# Mus musculus Period circadian protein homolog 1 (Per1)

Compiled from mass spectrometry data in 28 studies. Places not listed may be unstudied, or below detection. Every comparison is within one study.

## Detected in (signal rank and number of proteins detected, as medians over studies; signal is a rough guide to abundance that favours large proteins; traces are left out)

striatum | no. 2900 of 7800 (1 study)
Th17 cells | no. 3100 of 6000 (1 study)
MIN6 cells | no. 3800 of 8300 (1 study)
B cells | no. 3800 of 7500 (1 study)
activated CD4+ T cells | no. 3100 of 4400 (1 study)
posterior presomitic mesoderm | no. 4100 of 7400 (1 study)
cortical neurons | no. 4900 of 8600 (1 study)
anterior presomitic mesoderm | no. 4600 of 7500 (1 study)
retina | no. 4600 of 7300 (1 study)
spermatogonia | no. 4600 of 7300 (1 study)
Th2 cells | no. 4800 of 7200 (1 study)
CD8+ T cells | no. 5000 of 7900 (1 study)
bone marrow-derived macrophages | no. 5300 of 7800 (1 study)
somites | no. 5200 of 7500 (1 study)
primary neurons | no. 5800 of 9200 (1 study)

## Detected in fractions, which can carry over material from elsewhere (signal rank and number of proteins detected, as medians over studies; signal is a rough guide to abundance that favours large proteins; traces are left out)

striatum, synaptosomes | no. 2100 of 7800 (1 study)

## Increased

activated vs naive [primary B cells from mouse lymph nodes]: quantified only in Activated control (n=3)
anti-CD40 + IL-4 (40 h) vs naive [B cells purified from lymph nodes of adult C57BL/6 mice]: quantified only in CD40 + IL-4 (n=3)
anti-IgM (40 h) vs naive [B cells purified from lymph nodes of adult C57BL/6 mice]: quantified only in IgM (n=3)
anti-IgM + anti-CD40 (40 h) vs naive [B cells purified from lymph nodes of adult C57BL/6 mice]: quantified only in IgM + CD40 (n=3)
anti-IgM + anti-CD40 + IL-4 (40 h) vs naive [B cells purified from lymph nodes of adult C57BL/6 mice]: quantified only in IgM + CD40 + IL-4 (n=3)
anti-IgM + IL-4 (40 h) vs naive [B cells purified from lymph nodes of adult C57BL/6 mice]: quantified only in IgM + IL-4 (n=3)
Compound 27 Elovl1 inhibitor (7 days) vs vehicle [membrane fraction of bone marrow cells from INR leukemic mice co-cultured with bone marrow endothelial cells]: 2.3× (n=3)
CD3/CD28 stimulation for 48 h vs not stimulated, Foxk1 knockout [CD8+ T cells from wild-type mice]: 1.9× (n=4)
IL-4 vs untreated [cultured primary mouse mast cells]: 1.7× (n=4)
IgE and IL-4 vs untreated [cultured primary mouse mast cells]: 2.3× (n=4)
CpG vs mock [MutuDC dendritic cell line from mouse]: quantified only in CpG (n=3)
LPS vs untreated, in ROSA control knockout cells [RAW264.7-Dox-Cas9 mouse macrophage cells with Cas9 induced by doxycycline]: 1.6× (n=3)
early pachytene vs zygotene spermatocytes [sorted male germ cells from mouse testis]: 2.3× (n=3)

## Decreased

Ctu1 knockout vs control, both with 50 nM rapamycin [mouse EPP2 pancreatic cancer cells with doxycycline-induced Cas9]: 1.5× (n=5)
Slc6a6 (TauT) knockout vs wild type [Lin-negative leukemia stem cells sorted from spleens of leukemic mice]: 2.5× (n=5)
zygotene vs leptotene spermatocytes [sorted male germ cells from mouse testis]: 3× (n=3)

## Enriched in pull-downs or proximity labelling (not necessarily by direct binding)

anti-PER2 immunoprecipitation vs IgG control, wild-type extract [immunoprecipitates from liver nuclear extracts of mice]: 1800× (n=2)
anti-PER2 immunoprecipitation from wild-type vs Per1/2 knockout extract [immunoprecipitates from liver nuclear extracts of mice]: quantified only in PER2 IP wild-type (n=2)
anti-CRY1 immunoprecipitation from wild-type vs Cry1/2 knockout extract, ZT0 [immunoprecipitates from liver nuclear extracts of mice]: quantified only in CRY1 IP WT ZT0 (n=2)
BMAL1 pull-down vs control IgG [anti-BMAL1, anti-CLOCK and control IgG chromatin pull-downs from crosslinked nuclear extracts of liver of adult C57BL/6N mice]: quantified only in Liver BMAL1 (n=4)
CLOCK pull-down vs control IgG [anti-BMAL1, anti-CLOCK and control IgG chromatin pull-downs from crosslinked nuclear extracts of liver of adult C57BL/6N mice]: quantified only in Liver CLOCK (n=4)
BMAL1 pull-down vs control IgG [anti-BMAL1, anti-CLOCK and control IgG chromatin pull-downs from crosslinked nuclear extracts of lung of adult C57BL/6N mice]: quantified only in Lung BMAL1 (n=4)
CLOCK pull-down vs control IgG [anti-BMAL1, anti-CLOCK and control IgG chromatin pull-downs from crosslinked nuclear extracts of lung of adult C57BL/6N mice]: quantified only in Lung CLOCK (n=4)

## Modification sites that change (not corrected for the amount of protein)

S1099 and/or S1102 phosphorylation (O35973): HBSS starvation (1 h) vs fed DMEM, in ULK1-re-expressing cells [ULK1/ULK2 double knockout mouse embryonic fibroblasts]: 2.1× higher (n=5)
S687 phosphorylation (O35973): 450 mOsm/l medium vs 350 mOsm/l control, both at 37 °C [quiescent primary lung fibroblasts from mice, grown to confluence in culture]: 1.8× higher (n=2)
S687 phosphorylation (O35973): 32 °C vs 37 °C, both in 350 mOsm/l medium [quiescent primary lung fibroblasts from mice, grown to confluence in culture]: 1.5× higher (n=2)
S704 phosphorylation (O35973): chronic insulin vs untreated, both insulin-stimulated [mouse 3T3-L1 adipocytes differentiated in culture]: 1.6× higher (n=4)
S704 phosphorylation (O35973): dexamethasone vs untreated, both insulin-stimulated [mouse 3T3-L1 adipocytes differentiated in culture]: 3× higher (n=4)
S704 phosphorylation (O35973): dexamethasone vs untreated, both unstimulated [mouse 3T3-L1 adipocytes differentiated in culture]: 2.8× higher (n=4)
S704 phosphorylation (O35973): HBSS starvation (1 h) vs fed DMEM, in ULK1-re-expressing cells [ULK1/ULK2 double knockout mouse embryonic fibroblasts]: 2.6× higher (n=5)
S704 phosphorylation (O35973): long-acting glucagon analogue vs vehicle, chow diet [liver of mice]: 1.9× higher (n=4)
S978 and/or S979 phosphorylation (O35973): dexamethasone vs untreated, both unstimulated [mouse 3T3-L1 adipocytes differentiated in culture]: 1.9× higher (n=4)
S978 and/or S979 phosphorylation (O35973): MEK inhibitor vs DMSO [mouse Ba/F3 pro-B cells expressing JAK2 V617F]: quantified only in DMSO (n=4)